Title: hug (ELAV-like protein), Danio rerio

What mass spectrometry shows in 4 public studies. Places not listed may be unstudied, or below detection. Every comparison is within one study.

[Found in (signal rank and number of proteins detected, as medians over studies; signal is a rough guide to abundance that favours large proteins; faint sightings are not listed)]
- larva  rank 560 of 1300 (1 study)
- larval trunk  rank 1600 of 5700 (1 study)
- endothelial cells  rank 990 of 2000 (1 study)
- atrium  rank 1900 of 5300 (1 study)
- ventricle  rank 2000 of 5000 (1 study)